Title: Yersinia pseudotuberculosis YPIII proteome in stationary phase versus exponential growth (rows 1–227 of 681)

When nutrients run out, bacteria stop growing and enter stationary phase, which involves broad changes in metabolism and the protein synthesis machinery. Yersinia pseudotuberculosis YPIII cultures in LB were allowed to continue into stationary phase for four hours and compared with unexposed exponential-phase cultures.

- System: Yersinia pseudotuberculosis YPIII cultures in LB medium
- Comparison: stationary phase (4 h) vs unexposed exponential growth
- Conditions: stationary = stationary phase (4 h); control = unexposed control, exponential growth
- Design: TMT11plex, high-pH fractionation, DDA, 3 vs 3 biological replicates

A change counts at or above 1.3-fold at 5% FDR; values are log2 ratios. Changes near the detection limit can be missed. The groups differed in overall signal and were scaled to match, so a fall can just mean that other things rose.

Of 2456 proteins compared, 311 were higher and 370 lower in “stationary” than in “control”.

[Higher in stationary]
gene	name	log2 fold change
bioB	Biotin synthase	+2.3
YPK_3948	Carbon starvation protein CstA	+2.1
YPK_2929		+1.9
YPK_0494	Alpha,alpha-phosphotrehalase	+1.8
YPK_3155		+1.7
purT	Formate-dependent phosphoribosylglycinamide formyltransferase	+1.6
YPK_1400	Dihydrodipicolinate synthetase	+1.6
YPK_0356		+1.6
purC	Phosphoribosylaminoimidazole-succinocarboxamide synthase	+1.6
sucC	Succinate--CoA ligase [ADP-forming] subunit beta	+1.6
YPK_2965		+1.6
purH	Bifunctional purine biosynthesis protein PurH	+1.5
YPK_0975		+1.5
YPK_2971	Succinate dehydrogenase hydrophobic membrane anchor subunit	+1.5
YPK_3156		+1.5
YPK_0426	Xanthine/uracil/vitamin C permease	+1.5
YPK_2967	Dihydrolipoyllysine-residue succinyltransferase component of 2-oxoglutarate dehydrogenase complex	+1.5
YPK_3710	Alginate lyase domain-containing protein	+1.4
YPK_0495	PTS system, trehalose-specific IIBC subunit	+1.4
YPK_2969	Succinate dehydrogenase iron-sulfur subunit	+1.4
YPK_3825	Aspartate ammonia-lyase	+1.4
YPK_0972	Arabinogalactan endo-beta-1,4-galactanase	+1.4
glyA	Serine hydroxymethyltransferase	+1.4
YPK_1843	Phosphoenolpyruvate synthase	+1.4
pyrI	Aspartate carbamoyltransferase regulatory chain	+1.4
nanE	Putative N-acetylmannosamine-6-phosphate 2-epimerase	+1.3
dadA	D-amino acid dehydrogenase	+1.3
dctA	C4-dicarboxylate transport protein	+1.3
mdh	Malate dehydrogenase	+1.3
purM	Phosphoribosylformylglycinamidine cyclo-ligase	+1.3
YPK_0992	PTS system, mannose/fructose/sorbose family, IIB subunit	+1.3
YPK_2968	2-oxoglutarate dehydrogenase E1 component	+1.3
bioF	8-amino-7-oxononanoate synthase	+1.2
YPK_2932		+1.2
pyrB	Aspartate carbamoyltransferase catalytic subunit	+1.2
YPK_0970	Binding-protein-dependent transport systems inner membrane component	+1.2
YPK_0973	Beta-galactosidase	+1.2
nanT	Sialic acid transporter NanT	+1.2
YPK_1535		+1.2
YPK_2362		+1.2
YPK_2928		+1.1
atpE	ATP synthase subunit c	+1.1
YPK_0599	Aminotransferase	+1.1
nanK	N-acetylmannosamine kinase	+1.1
gcvT	Aminomethyltransferase	+1.1
nagB	Glucosamine-6-phosphate deaminase	+1.1
YPK_2739	Serine transporter	+1.1
YPK_1253		+1.1
ndk	Nucleoside diphosphate kinase	+1.1
YPK_2970	Succinate dehydrogenase flavoprotein subunit	+1.1
YPK_4000	Medium/long-chain acyl-CoA thioesterase YigI	+1.1
YPK_1378	Sulfatase	+1.0
YPK_1975	GAF modulated sigma54 specific transcriptional regulator, Fis family	+1.0
YPK_0991	Phosphotransferase system PTS sorbose-specific IIC subunit	+1.0
YPK_1723	Isocitrate dehydrogenase [NADP]	+1.0
tdh	L-threonine 3-dehydrogenase	+1.0
YPK_3031	Cold shock-like protein CspB	+1.0
YPK_3487	Aconitate hydratase B	+1.0
YPK_2369	Bifunctional protein PutA	+1.0
YPK_4145		+1.0
gcvP	Glycine dehydrogenase (decarboxylating)	+1.0
gcvH	Glycine cleavage system H protein	+1.0
YPK_0229		+1.0
sthA	Soluble pyridine nucleotide transhydrogenase	+1.0
YPK_2973	Citrate synthase	+0.9
YPK_3397	Transcriptional regulator, DeoR family	+0.9
YPK_0998	Outer membrane autotransporter barrel domain protein	+0.9
YPK_3582		+0.9
YPK_1165	GTP cyclohydrolase 1 type 2 homolog	+0.9
YPK_0248	Catabolite activator protein	+0.9
YPK_1541	ABC transporter related	+0.9
YPK_0994	D-tagatose-1,6-bisphosphate aldolase subunit GatZ	+0.9
YPK_0988	N-acetylglucosamine-6-phosphate deacetylase	+0.9
YPK_3435		+0.8
YPK_1350		+0.8
YPK_1463	Extracellular solute-binding protein family 1	+0.8
YPK_0967	ABC transporter related	+0.8
YPK_0136	Gluconokinase	+0.8
YPK_1924		+0.8
YPK_0242	Peptidyl-prolyl cis-trans isomerase	+0.8
YPK_3404	Fumarate hydratase class I	+0.8
YPK_2094	Protein YeaC	+0.8
pyrE	Orotate phosphoribosyltransferase	+0.7
YPK_3167	Cys-tRNA(Pro)/Cys-tRNA(Cys) deacylase	+0.7
argB	Acetylglutamate kinase	+0.7
YPK_3028		+0.7
YPK_1960	Periplasmic lipoprotein	+0.7
YPK_0161	Alpha-1,4 glucan phosphorylase	+0.7
YPK_2268	Acetyl-CoA hydrolase/transferase	+0.7
YPK_2354		+0.7
YPK_3938	Delta-aminolevulinic acid dehydratase	+0.7
YPK_2733	Glutaredoxin, GrxA family	+0.7
serC	Phosphoserine aminotransferase	+0.7
YPK_2650	Aminotransferase	+0.7
YPK_1429	Cysteine synthase	+0.7
YPK_0141		+0.7
YPK_0859	D-3-phosphoglycerate dehydrogenase	+0.7
YPK_2493	Alpha-galactosidase	+0.7
msrB	Peptide methionine sulfoxide reductase MsrB	+0.7
YPK_0547	DUF883 domain-containing protein	+0.7
fdhE	Protein FdhE homolog	+0.7
YPK_3036	Antibiotic biosynthesis monooxygenase	+0.7
YPK_0993	Sugar isomerase, AgaS family	+0.7
guaC	GMP reductase	+0.7
YPK_1940	YdgH/BhsA/McbA-like domain-containing protein	+0.7
YPK_3109	DinI family protein	+0.7
YPK_3402	L-ribulose-5-phosphate 3-epimerase	+0.7
YPK_1803	2-dehydro-3-deoxy-D-gluconate 5-dehydrogenase	+0.7
YPK_1846		+0.7
YPK_1146	PTS system N,N'-diacetylchitobiose-specific EIIA component	+0.7
nuoI	NADH-quinone oxidoreductase subunit I	+0.7
YPK_2708	Putative lipoprotein	+0.7
YPK_3639	Pectinesterase	+0.7

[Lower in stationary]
gene	name	log2 fold change
YPK_3663	Uncharacterized protein	-3.1
ibpA	Small heat shock protein IbpA	-2.7
ibpB	Small heat shock protein IbpB	-2.5
YPK_3976		-2.0
YPK_0395	Type VI secretion ATPase, ClpV1 family	-1.8
PIBX090		-1.7
YPK_3987	Probable queuosine precursor transporter	-1.7
YPK_2748	TonB-dependent receptor	-1.7
YPK_4131	Uncharacterized protein	-1.7
YPK_0442	Cold shock-like protein CspB	-1.6
YPK_0438	Phytase-like domain-containing protein	-1.6
YPK_2235	Protein PhoH	-1.6
YPK_3353	Sigma 54 modulation protein/ribosomal protein S30EA	-1.6
PIBX088		-1.4
YPK_0785	Putative siderophore biosynthesis protein IucB	-1.4
lsrA	Autoinducer 2 import ATP-binding protein LsrA	-1.4
YPK_1195	Tyr recombinase domain-containing protein	-1.3
YPK_2546	L-lysine 6-monooxygenase (NADPH)	-1.3
YPK_2762	PTS system, fructose subfamily, IIC subunit	-1.3
YPK_0788	Major facilitator superfamily MFS_1	-1.3
YPK_2750	Transport system permease protein	-1.3
YPK_2764	Multiphosphoryl transfer protein	-1.3
YPK_0078	Aromatic amino acid transport protein AroP	-1.3
YPK_0786	IucA/IucC family protein	-1.3
YPK_0784	IucA/IucC family protein	-1.3
YPK_1855	Pyruvate kinase	-1.3
YPK_0281	Bacterioferritin	-1.2
YPK_2763	Phosphofructokinase	-1.2
YPK_0783	L-lysine 6-monooxygenase (NADPH)	-1.2
asnA	Aspartate--ammonia ligase	-1.2
YPK_0364	malate synthase	-1.2
YPK_0815	TonB-dependent siderophore receptor	-1.2
YPK_3724		-1.2
YPK_1427	Phosphoenolpyruvate-protein phosphotransferase	-1.2
YPK_1124	Cold shock-like protein CspB	-1.2
YPK_0782	Ferric aerobactin receptor	-1.2
YPK_0111	Glycerate kinase	-1.2
rplL	Large ribosomal subunit protein bL12	-1.1
YPK_0077		-1.1
YPK_2947	PsiF repeat protein	-1.1
YPK_1694	PTS system glucose-specific EIICB component	-1.1
rpmC	Large ribosomal subunit protein uL29	-1.1
YPK_0816	Periplasmic binding protein	-1.1
rpoZ	DNA-directed RNA polymerase subunit omega	-1.1
YPK_1702	FAD-dependent pyridine nucleotide-disulphide oxidoreductase	-1.1
YPK_0365	Isocitrate lyase	-1.1
fis	DNA-binding protein Fis	-1.1
YPK_2502	Polysaccharide deacetylase	-1.1
YPK_1117	Ribonucleoside-diphosphate reductase	-1.1
YPK_1506	Long-chain fatty acid transport protein	-1.1
YPK_2743	Lipoprotein	-1.0
YPK_2364	Deferrochelatase	-1.0
YPK_0166	YdgH/BhsA/McbA-like domain-containing protein	-1.0
YPK_1744	Magnesium-transporting ATPase, P-type 1	-1.0
YPK_1340	Putative chaperone protein	-1.0
YPK_2885	Peptidase S11 D-alanyl-D-alanine carboxypeptidase 1	-1.0
YPK_3491	Pyruvate dehydrogenase E1 component	-1.0
PIBX094		-1.0
YPK_1921	DUF1318 domain-containing protein	-1.0
YPK_2469	TonB-dependent siderophore receptor	-1.0
YPK_1847	FeS assembly scaffold SufA	-1.0
YPK_3214	Haemolysin expression modulating family protein	-1.0
PIBX087		-1.0
YPK_2517	Amino acid permease-associated region	-1.0
obg	GTPase Obg	-1.0
YPK_2474	Cold shock-like protein CspB	-1.0
YPK_2703		-1.0
PIBX093		-1.0
rpmD	Large ribosomal subunit protein uL30	-1.0
YPK_1740	Cold shock-like protein CspB	-0.9
YPK_0103	Diguanylate phosphodiesterase	-0.9
hutU	Urocanate hydratase	-0.9
YPK_2229		-0.9
YPK_2055	Protein TonB	-0.9
YPK_3490	Acetyltransferase component of pyruvate dehydrogenase complex	-0.9
YPK_0672	Biopolymer transport protein ExbB	-0.9
YPK_1659	Uncharacterized protein	-0.9
YPK_2751	Periplasmic binding protein	-0.9
YPK_0617	AntA/AntB antirepressor domain protein	-0.9
YPK_3409	TonB-dependent receptor	-0.9
YPK_0673	Biopolymer transport protein ExbD	-0.9
YPK_2898		-0.9
YPK_0026	PTS system mannitol-specific EIICBA component	-0.9
YPK_0401	Type VI secretion system Vgr family protein	-0.9
PIBX043		-0.9
rpmE	Large ribosomal subunit protein bL31	-0.9
YPK_0668	Iron-containing alcohol dehydrogenase	-0.9
YPK_3773	DUF1107 domain-containing protein	-0.9
YPK_2106	Bcr/CflA family efflux transporter	-0.9
YPK_1849	FeS assembly ATPase SufC	-0.9
YPK_0069	Transport system permease protein	-0.8
thiI	tRNA sulfurtransferase	-0.8
YPK_1848	FeS assembly protein SufB	-0.8
YPK_4233	Phosphate transport system permease protein PstA	-0.8
YPK_2581	Probable ATP-binding protein YbiT	-0.8
YPK_3360	Salt-induced outer membrane protein	-0.8
rpmG	Large ribosomal subunit protein bL33	-0.8
YPK_2752	Amino acid permease-associated region	-0.8
YPK_1943	Universal stress protein E	-0.8
ackA	Acetate kinase	-0.8
YPK_2508	L-fuconate dehydratase	-0.8
YPK_2389	Bacteriophage protein	-0.8
YPK_0754	Thiazolinyl imide reductase	-0.8
PIBX047		-0.8
slyX	Protein SlyX	-0.8
YPK_1814	ABC transporter related	-0.8
YPK_3612		-0.8
YPK_2487	ABC transporter related	-0.8
YPK_2100	Serine/threonine kinase YeaG	-0.8
lsrB	Autoinducer 2-binding protein LsrB	-0.8
YPK_0258	Taurine ABC transporter, periplasmic binding protein	-0.8
YPK_3763	YdgH/BhsA/McbA-like domain-containing protein	-0.8
YPK_2544	IucA/IucC family protein	-0.8
YPK_1428	Phosphocarrier protein HPr	-0.8

Increases include the carbon starvation protein CstA and purine biosynthesis enzymes (PurT, PurC, PurH). Several TCA cycle proteins also rise, among them succinate dehydrogenase subunits, succinyl-CoA ligase, malate dehydrogenase and the succinyltransferase component of 2-oxoglutarate dehydrogenase. Among the decreases are siderophore synthesis enzymes of the Iuc family, bacterioferritin, a fructose phosphotransferase system and the ribosomal protein uL30.